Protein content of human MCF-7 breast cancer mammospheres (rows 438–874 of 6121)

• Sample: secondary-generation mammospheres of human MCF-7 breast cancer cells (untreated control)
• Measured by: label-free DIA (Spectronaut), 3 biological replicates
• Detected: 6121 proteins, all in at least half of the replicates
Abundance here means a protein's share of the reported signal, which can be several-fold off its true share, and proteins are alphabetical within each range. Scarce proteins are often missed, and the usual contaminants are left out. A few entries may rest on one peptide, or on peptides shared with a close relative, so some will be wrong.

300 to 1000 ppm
gene,protein name
ABAT,"4-aminobutyrate aminotransferase, mitochondrial"
ACP1,Low molecular weight phosphotyrosine protein phosphatase
ACTR2,Actin-related protein 2
ADI1,Acireductone dioxygenase
ALKBH4,Alpha-ketoglutarate-dependent dioxygenase alkB homolog 4
ANXA11,Annexin A11
AP2A1,AP-2 complex subunit alpha-1
ARL8B,ADP-ribosylation factor-like protein 8B
ARPC2,Actin-related protein 2/3 complex subunit 2
ARPC3,Actin-related protein 2/3 complex subunit 3
ASMTL,Probable bifunctional dTTP/UTP pyrophosphatase/methyltransferase protein
BRI3BP,BRI3-binding protein
CAP1,Adenylyl cyclase-associated protein 1
CAPZB,F-actin-capping protein subunit beta
CARHSP1,Calcium-regulated heat-stable protein 1
CBR1,Carbonyl reductase [NADPH] 1
CBS,Cystathionine beta-synthase
CCDC6,Coiled-coil domain-containing protein 6
CD59,CD59 glycoprotein
CD63,CD63 antigen
CKAP4,Cytoskeleton-associated protein 4
CKMT1A,"Creatine kinase U-type, mitochondrial"
CLIC3,Chloride intracellular channel protein 3
CLIC4,Chloride intracellular channel protein 4
CNBP,CCHC-type zinc finger nucleic acid binding protein
COA3,"Cytochrome c oxidase assembly factor 3 homolog, mitochondrial"
COPG2,Coatomer subunit gamma-2
COPS6,COP9 signalosome complex subunit 6
CPSF6,Cleavage and polyadenylation specificity factor subunit 6
CRKL,Crk-like protein
CYB5R1,NADH-cytochrome b5 reductase 1
DDX42,ATP-dependent RNA helicase DDX42
DHRS4,Dehydrogenase/reductase SDR family member 4
DYNC1LI1,Cytoplasmic dynein 1 light intermediate chain 1
EDF1,Endothelial differentiation-related factor 1
EIF4A1,Eukaryotic initiation factor 4A-I
EIF4E,Eukaryotic translation initiation factor 4E
EMC6,ER membrane protein complex subunit 6
FAF2,FAS-associated factor 2
FKBP2,Peptidyl-prolyl cis-trans isomerase FKBP2
FUBP3,Far upstream element-binding protein 3
FUCA2,Plasma alpha-L-fucosidase
FXYD3,FXYD domain-containing ion transport regulator 3
GAA,Lysosomal alpha-glucosidase
GALK1,Galactokinase
GET4,Golgi to ER traffic protein 4 homolog
GHITM,Growth hormone-inducible transmembrane protein
GMDS,"GDP-mannose 4,6 dehydratase"
GNAI3,Guanine nucleotide-binding protein G(i) subunit alpha-3
GNPDA1,Glucosamine-6-phosphate deaminase 1
GORASP2,Golgi reassembly-stacking protein 2
GPI,Glucose-6-phosphate isomerase
GSPT2,Eukaryotic peptide chain release factor GTP-binding subunit ERF3B
GSR,"Glutathione reductase, mitochondrial"
H2AC21,Histone H2A type 2-B
HINT2,Adenosine 5'-monophosphoramidase HINT2
HMCN2,Hemicentin-2
HNRNPH3,Heterogeneous nuclear ribonucleoprotein H3
HSD17B10,3-hydroxyacyl-CoA dehydrogenase type-2
HSPA8,Heat shock cognate 71 kDa protein
IDI1,Isopentenyl-diphosphate Delta-isomerase 1
IPO7,Importin-7
ISOC1,Isochorismatase domain-containing protein 1
IST1,IST1 homolog
KHDRBS1,"KH domain-containing, RNA-binding, signal transduction-associated protein 1"
KIF5B,Kinesin-1 heavy chain
L1RE1,LINE-1 retrotransposable element ORF1 protein
LAMP1,Lysosome-associated membrane glycoprotein 1
LAMP2,Lysosome-associated membrane glycoprotein 2
LAP3,Cytosol aminopeptidase
LGALS3BP,Galectin-3-binding protein
LLGL2,LLGL scribble cell polarity complex component 2
LMNB1,Lamin-B1
LMNB2,Lamin-B2
LRRC47,Leucine-rich repeat-containing protein 47
LSM3,U6 snRNA-associated Sm-like protein LSm3
MACROD1,ADP-ribose glycohydrolase MACROD1
MAGI3,"Membrane-associated guanylate kinase, WW and PDZ domain-containing protein 3"
MANF,Mesencephalic astrocyte-derived neurotrophic factor
MBOAT7,Membrane-bound acylglycerophosphatidylinositol O-acyltransferase MBOAT7
MESD,LRP chaperone MESD
MMUT,"Methylmalonyl-CoA mutase, mitochondrial"
MUC5B,Mucin-5B
NCBP2,Nuclear cap-binding protein subunit 2
NCKAP1,Nck-associated protein 1
NDUFB11,"NADH dehydrogenase [ubiquinone] 1 beta subcomplex subunit 11, mitochondrial"
NPLOC4,Nuclear protein localization protein 4 homolog
NRAS,GTPase NRas
NUDT14,Uridine diphosphate glucose pyrophosphatase NUDT14
NUMA1,Nuclear mitotic apparatus protein 1
NUTF2,Nuclear transport factor 2
OXA1L,Mitochondrial inner membrane protein OXA1L
PAIP1,Polyadenylate-binding protein-interacting protein 1
PAPSS1,Bifunctional 3'-phosphoadenosine 5'-phosphosulfate synthase 1
PAXX,Protein PAXX
PC,"Pyruvate carboxylase, mitochondrial"
PDHA1,"Pyruvate dehydrogenase E1 component subunit alpha, somatic form, mitochondrial"
PELP1,"Proline-, glutamic acid- and leucine-rich protein 1"
PFDN1,Prefoldin subunit 1
PFDN5,Prefoldin subunit 5
PHPT1,14 kDa phosphohistidine phosphatase
PIAS4,E3 SUMO-protein ligase PIAS4
PIGA,Phosphatidylinositol N-acetylglucosaminyltransferase subunit A
PLBD2,Putative phospholipase B-like 2
PLIN3,Perilipin-3
PPCS,Phosphopantothenate--cysteine ligase
PPIL1,Peptidyl-prolyl cis-trans isomerase-like 1
PPL,Periplakin
PPM1G,Protein phosphatase 1G
PRPF8,Pre-mRNA-processing-splicing factor 8
PRRC1,Protein PRRC1
PRXL2A,Peroxiredoxin-like 2A
PSMA7,Proteasome subunit alpha type-7
PSMC5,26S proteasome regulatory subunit 8
PSMC6,26S proteasome regulatory subunit 10B
PSMD9,26S proteasome non-ATPase regulatory subunit 9
PXMP4,Peroxisomal membrane protein 4
PYGB,"Glycogen phosphorylase, brain form"
RAB11B,Ras-related protein Rab-11B
RAB11FIP1,Rab11 family-interacting protein 1
RAB13,Ras-related protein Rab-13
RAB25,Ras-related protein Rab-25
RPL21,Large ribosomal subunit protein eL21
RPL23A,Large ribosomal subunit protein uL23
RPS26,Small ribosomal subunit protein eS26
RPS6KB1,Ribosomal protein S6 kinase beta-1
RTN4,Reticulon-4
RTRAF,"RNA transcription, translation and transport factor protein"
SBDS,Ribosome maturation protein SBDS
SCRN1,Secernin-1
SEC61B,Protein transport protein Sec61 subunit beta
SELENOT,Thioredoxin reductase-like selenoprotein T
SERPINB1,Leukocyte elastase inhibitor
SF3A3,Splicing factor 3A subunit 3
SGPL1,Sphingosine-1-phosphate lyase 1
SHPK,Sedoheptulokinase
SHTN1,Shootin-1
SLC25A3,Solute carrier family 25 member 3
SLC35B2,Adenosine 3'-phospho 5'-phosphosulfate transporter 1
SNRNP200,U5 small nuclear ribonucleoprotein 200 kDa helicase
SNRPE,Small nuclear ribonucleoprotein E
SNX17,Sorting nexin-17
SPCS3,Signal peptidase complex subunit 3
SPPL2B,Signal peptide peptidase-like 2B
SPR,Sepiapterin reductase
SPTBN2,"Spectrin beta chain, non-erythrocytic 2"
SRI,Sorcin
SRP72,Signal recognition particle subunit SRP72
SRRM2,Serine/arginine repetitive matrix protein 2
SSH3,Protein phosphatase Slingshot homolog 3
SSR1,Translocon-associated protein subunit alpha
SSR4,Translocon-associated protein subunit delta
TALDO1,Transaldolase
TDRKH,Tudor and KH domain-containing protein
TFF3,Trefoil factor 3
TLN1,Talin-1
TMEM167A,Protein kish-A
TMPO,"Lamina-associated polypeptide 2, isoform alpha"
TMX1,Thioredoxin-related transmembrane protein 1
TRAP1,"Heat shock protein 75 kDa, mitochondrial"
TRMT112,Multifunctional methyltransferase subunit TRM112-like protein
TRO,Trophinin
TTLL12,Tubulin--tyrosine ligase-like protein 12
TUBA4A,Tubulin alpha-4A chain
U2AF1,Splicing factor U2AF 35 kDa subunit
UBA6,Ubiquitin-like modifier-activating enzyme 6
UBE2D2,Ubiquitin-conjugating enzyme E2 D2
UBE2K,Ubiquitin-conjugating enzyme E2 K
UFD1,Ubiquitin recognition factor in ER-associated degradation protein 1
UFL1,E3 UFM1-protein ligase 1
UMPS,Uridine 5'-monophosphate synthase
USO1,General vesicular transport factor p115
USP43,Ubiquitin carboxyl-terminal hydrolase 43
VPS13C,Intermembrane lipid transfer protein VPS13C
VTA1,Vacuolar protein sorting-associated protein VTA1 homolog
XRN2,5'-3' exoribonuclease 2
YKT6,Synaptobrevin homolog YKT6

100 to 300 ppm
symbol,description
ABCD3,ATP-binding cassette sub-family D member 3
ACACB,Acetyl-CoA carboxylase 2
ACADSB,"Short/branched chain specific acyl-CoA dehydrogenase, mitochondrial"
ACBD3,Golgi resident protein GCP60
ACOT13,Acyl-coenzyme A thioesterase 13
ACSS2,"Acetyl-coenzyme A synthetase, cytoplasmic"
ADD3,Gamma-adducin
ANP32A,Acidic leucine-rich nuclear phosphoprotein 32 family member A
API5,Apoptosis inhibitor 5
APIP,Methylthioribulose-1-phosphate dehydratase
ARF5,ADP-ribosylation factor 5
ARFGAP2,ADP-ribosylation factor GTPase-activating protein 2
ARFIP1,Arfaptin-1
ARL6IP5,PRA1 family protein 3
ARPC5L,Actin-related protein 2/3 complex subunit 5-like protein
ATG3,Ubiquitin-like-conjugating enzyme ATG3
ATG7,Ubiquitin-like modifier-activating enzyme ATG7
ATP13A1,Endoplasmic reticulum transmembrane helix translocase
ATP5MJ,"ATP synthase F(0) complex subunit j, mitochondrial"
ATP5MK,"ATP synthase F(0) complex subunit k, mitochondrial"
ATP5PF,"ATP synthase peripheral stalk subunit F6, mitochondrial"
B3GNT2,"N-acetyllactosaminide beta-1,3-N-acetylglucosaminyltransferase 2"
BAG6,Large proline-rich protein BAG6
BCAM,Basal cell adhesion molecule
BNIP3L,BCL2/adenovirus E1B 19 kDa protein-interacting protein 3-like
BTF3,Transcription factor BTF3
BZW1,eIF5-mimic protein 2
CBR3,Carbonyl reductase [NADPH] 3
CBX5,Chromobox protein homolog 5
CCDC47,PAT complex subunit CCDC47
CD2BP2,CD2 antigen cytoplasmic tail-binding protein 2
CDH1,Cadherin-1
CDK5,Cyclin-dependent kinase 5
CHCHD2,Coiled-coil-helix-coiled-coil-helix domain-containing protein 2
CIAO1,Probable cytosolic iron-sulfur protein assembly protein CIAO1
CLDN3,Claudin-3
CLINT1,Clathrin interactor 1
CMC1,COX assembly mitochondrial protein homolog
CNIH4,Protein cornichon homolog 4
COL20A1,Collagen alpha-1(XX) chain
COMMD1,COMM domain-containing protein 1
COX7A2,"Cytochrome c oxidase subunit 7A2, mitochondrial"
CPE,Carboxypeptidase E
CRYZ,Quinone oxidoreductase
CSK,Tyrosine-protein kinase CSK
CTPS2,CTP synthase 2
CUL3,Cullin-3
CYB5A,Cytochrome b5
CZIB,CXXC motif containing zinc binding protein
DARS1,"Aspartate--tRNA ligase, cytoplasmic"
DDAH1,"N(G),N(G)-dimethylarginine dimethylaminohydrolase 1"
DDAH2,Putative hydrolase DDAH2
DDOST,Dolichyl-diphosphooligosaccharide--protein glycosyltransferase 48 kDa subunit
DDX23,Probable ATP-dependent RNA helicase DDX23
DDX24,ATP-dependent RNA helicase DDX24
DHTKD1,2-oxoadipate dehydrogenase complex component E1
DNAJC8,DnaJ homolog subfamily C member 8
DNAJC9,DnaJ homolog subfamily C member 9
DNM1L,Dynamin-1-like protein
DNM2,Dynamin-2
DPP7,Dipeptidyl peptidase 2
DSTN,Destrin
ECI1,"Enoyl-CoA delta isomerase 1, mitochondrial"
ECI2,Enoyl-CoA delta isomerase 2
EFTUD2,116 kDa U5 small nuclear ribonucleoprotein component
EIF2S3,Eukaryotic translation initiation factor 2 subunit 3
EIF3D,Eukaryotic translation initiation factor 3 subunit D
EIF3H,Eukaryotic translation initiation factor 3 subunit H
EIF3J,Eukaryotic translation initiation factor 3 subunit J
EIF5B,Eukaryotic translation initiation factor 5B
ELAVL1,ELAV-like protein 1
ELOC,Elongin-C
EML2,Echinoderm microtubule-associated protein-like 2
ENOPH1,Enolase-phosphatase E1
ENTPD2,Ectonucleoside triphosphate diphosphohydrolase 2
EPHX1,Epoxide hydrolase 1
ERO1A,ERO1-like protein alpha
EXOSC7,Exosome complex component RRP42
FADS2,Acyl-CoA 6-desaturase
FAH,Fumarylacetoacetase
FIS1,Mitochondrial fission 1 protein
FKBP5,Peptidyl-prolyl cis-trans isomerase FKBP5
FUCA1,Tissue alpha-L-fucosidase
FUNDC2,FUN14 domain-containing protein 2
GCAT,"2-amino-3-ketobutyrate coenzyme A ligase, mitochondrial"
GFM1,"Elongation factor G, mitochondrial"
GFUS,GDP-L-fucose synthase
GLG1,Golgi apparatus protein 1
GMFB,Glia maturation factor beta
GNA13,Guanine nucleotide-binding protein subunit alpha-13
GNAI2,Guanine nucleotide-binding protein G(i) subunit alpha-2
GNAS,Guanine nucleotide-binding protein G(s) subunit alpha isoforms short
GPD1L,Glycerol-3-phosphate dehydrogenase 1-like protein
HACD3,Very-long-chain (3R)-3-hydroxyacyl-CoA dehydratase 3
HDAC2,Histone deacetylase 2
HDHD2,Haloacid dehalogenase-like hydrolase domain-containing protein 2
HEBP2,Heme-binding protein 2
HERC2,E3 ubiquitin-protein ligase HERC2
HEXB,Beta-hexosaminidase subunit beta
HIBADH,"3-hydroxyisobutyrate dehydrogenase, mitochondrial"
HID1,Protein HID1
HINT1,Adenosine 5'-monophosphoramidase HINT1
HNRNPA0,Heterogeneous nuclear ribonucleoprotein A0
HNRNPDL,Heterogeneous nuclear ribonucleoprotein D-like
HNRNPK,Heterogeneous nuclear ribonucleoprotein K
HPS6,BLOC-2 complex member HPS6
HSDL1,Inactive hydroxysteroid dehydrogenase-like protein 1
HSDL2,Hydroxysteroid dehydrogenase-like protein 2
HSPH1,Heat shock protein 105 kDa
HTATIP2,Protein HTATIP2
HUWE1,E3 ubiquitin-protein ligase HUWE1
IARS2,"Isoleucine--tRNA ligase, mitochondrial"
IPO9,Importin-9
JTB,Protein JTB
KHSRP,Far upstream element-binding protein 2
KTN1,Kinectin
LGALS3,Galectin-3
LMNA,Prelamin-A/C
LRATD2,Protein LRATD2
LRPAP1,Alpha-2-macroglobulin receptor-associated protein
LRRFIP1,Leucine-rich repeat flightless-interacting protein 1
MAIP1,"m-AAA protease-interacting protein 1, mitochondrial"
MAPK1,Mitogen-activated protein kinase 1
MARCHF5,E3 ubiquitin-protein ligase MARCHF5
MCTS1,Malignant T-cell-amplified sequence 1
MRPL22,Large ribosomal subunit protein uL22m
MRPS34,Small ribosomal subunit protein mS34
MTA2,Metastasis-associated protein MTA2
MTREX,Exosome RNA helicase MTR4
MVP,Major vault protein
MYDGF,Myeloid-derived growth factor
MYH14,Myosin-14
MYL12B/MYL12A,Myosin regulatory light chain 12B
MYO1C,Unconventional myosin-Ic
NAGA,Alpha-N-acetylgalactosaminidase
NENF,Neudesin
NHLRC2,NHL repeat-containing protein 2
NIBAN2,Protein Niban 2
NMD3,60S ribosomal export protein NMD3
NSDHL,"Sterol-4-alpha-carboxylate 3-dehydrogenase, decarboxylating"
NSUN2,RNA cytosine C(5)-methyltransferase NSUN2
NUDT2,Bis(5'-nucleosyl)-tetraphosphatase [asymmetrical]
PANK4,4'-phosphopantetheine phosphatase
PARD6B,Partitioning defective 6 homolog beta
PCNP,PEST proteolytic signal-containing nuclear protein
PCYOX1,Prenylcysteine oxidase 1
PDLIM5,PDZ and LIM domain protein 5
PEPD,Xaa-Pro dipeptidase
PGRMC2,Membrane-associated progesterone receptor component 2
PHF5A,PHD finger-like domain-containing protein 5A
PKIB,cAMP-dependent protein kinase inhibitor beta
PLEKHF2,Pleckstrin homology domain-containing family F member 2
PLP2,Proteolipid protein 2
PMPCA,Mitochondrial-processing peptidase subunit alpha
PNN,Pinin
PNP,Purine nucleoside phosphorylase
POLR2K,"DNA-directed RNA polymerases I, II, and III subunit RPABC4"
POTEJ,POTE ankyrin domain family member J
PPAT,Amidophosphoribosyltransferase
PPID,Peptidyl-prolyl cis-trans isomerase D
PPIF,"Peptidyl-prolyl cis-trans isomerase F, mitochondrial"
PPME1,Protein phosphatase methylesterase 1
PPP1R3D,Protein phosphatase 1 regulatory subunit 3D
PPP6C,Serine/threonine-protein phosphatase 6 catalytic subunit
PRPF19,Pre-mRNA-processing factor 19
PRPF6,Pre-mRNA-processing factor 6
PSMD5,26S proteasome non-ATPase regulatory subunit 5
PSMD7,26S proteasome non-ATPase regulatory subunit 7
PSMD8,26S proteasome non-ATPase regulatory subunit 8
PSPC1,Paraspeckle component 1
PTPN1,Tyrosine-protein phosphatase non-receptor type 1
PTRH2,"Peptidyl-tRNA hydrolase 2, mitochondrial"
PURB,Transcriptional regulator protein Pur-beta
QDPR,Dihydropteridine reductase
RAB22A,Ras-related protein Rab-22A
RAB35,Ras-related protein Rab-35
RAB3D,Ras-related protein Rab-3D
RAB5A,Ras-related protein Rab-5A
RAB6A,Ras-related protein Rab-6A
RABIF,Guanine nucleotide exchange factor MSS4
RBBP4,Histone-binding protein RBBP4
RBM25,RNA-binding protein 25
REEP6,Receptor expression-enhancing protein 6
RHOB,Rho-related GTP-binding protein RhoB
ROMO1,Reactive oxygen species modulator 1
RPA1,Replication protein A 70 kDa DNA-binding subunit
RRM1,Ribonucleoside-diphosphate reductase large subunit
RSL1D1,Ribosomal L1 domain-containing protein 1
RUVBL1,RuvB-like 1
RUVBL2,RuvB-like 2
S100A10,Protein S100-A10
SAFB,Scaffold attachment factor B1
SAMM50,Sorting and assembly machinery component 50 homolog
SCAMP3,Secretory carrier-associated membrane protein 3
SCAMP4,Secretory carrier-associated membrane protein 4
SDHA,"Succinate dehydrogenase [ubiquinone] flavoprotein subunit, mitochondrial"
SEC23A,Protein transport protein Sec23A
SEC23B,Protein transport protein Sec23B
SEC24C,Protein transport protein Sec24C
SEC61A1,Protein transport protein Sec61 subunit alpha isoform 1
SEPTIN9,Septin-9
SF3A1,Splicing factor 3A subunit 1
SF3B4,Splicing factor 3B subunit 4
SGTA,Small glutamine-rich tetratricopeptide repeat-containing protein alpha
SH3GLB2,Endophilin-B2
SHMT1,"Serine hydroxymethyltransferase, cytosolic"
SLC1A5,Neutral amino acid transporter B(0)
SLC27A3,Long-chain fatty acid transport protein 3
SLC38A1,Sodium-coupled neutral amino acid symporter 1
SLC7A2,Cationic amino acid transporter 2
SLK,STE20-like serine/threonine-protein kinase
SMARCA5,SWI/SNF-related matrix-associated actin-dependent regulator of chromatin subfamily A member 5
SMC3,Structural maintenance of chromosomes protein 3
SMU1,WD40 repeat-containing protein SMU1
SNRPD2,Small nuclear ribonucleoprotein Sm D2
SNRPF,Small nuclear ribonucleoprotein F
SNX2,Sorting nexin-2
SNX3,Sorting nexin-3
SORD,Sorbitol dehydrogenase
SOX13,Transcription factor SOX-13
SPCS1,Signal peptidase complex subunit 1
SPRYD4,SPRY domain-containing protein 4
SRP14,Signal recognition particle 14 kDa protein
STRAP,Serine-threonine kinase receptor-associated protein
SUGT1,Protein SGT1 homolog
SURF4,Surfeit locus protein 4
SYAP1,Synapse-associated protein 1
TAF9B,Transcription initiation factor TFIID subunit 9B
TBL2,Transducin beta-like protein 2
THUMPD1,THUMP domain-containing protein 1
TIPRL,TIP41-like protein
TM7SF2,Delta(14)-sterol reductase TM7SF2
TM9SF4,Transmembrane 9 superfamily member 4
TMED10,Transmembrane emp24 domain-containing protein 10
TMEM208,Transmembrane protein 208
TMEM43,Transmembrane protein 43
TOMM20,Mitochondrial import receptor subunit TOM20 homolog
TPR,Nucleoprotein TPR
TRIM33,E3 ubiquitin-protein ligase TRIM33
TSFM,"Elongation factor Ts, mitochondrial"
TSPAN13,Tetraspanin-13
TTC39A,Tetratricopeptide repeat protein 39A
TWF1,Twinfilin-1
TXNDC12,Thioredoxin domain-containing protein 12
U2SURP,U2 snRNP-associated SURP motif-containing protein
UBA2,SUMO-activating enzyme subunit 2
UBE2V2,Ubiquitin-conjugating enzyme E2 variant 2
UBFD1,Ubiquitin domain-containing protein UBFD1
UFM1,Ubiquitin-fold modifier 1
UGGT1,UDP-glucose:glycoprotein glucosyltransferase 1
UPF1,Regulator of nonsense transcripts 1
UQCRFS1,"Cytochrome b-c1 complex subunit Rieske, mitochondrial"
USP10,Ubiquitin carboxyl-terminal hydrolase 10
USP15,Ubiquitin carboxyl-terminal hydrolase 15
VDAC3,Non-selective voltage-gated ion channel VDAC3
VKORC1,Vitamin K epoxide reductase complex subunit 1
VPS26A,Vacuolar protein sorting-associated protein 26A
XPO5,Exportin-5
YIPF3,Protein YIPF3
ZMPSTE24,CAAX prenyl protease 1 homolog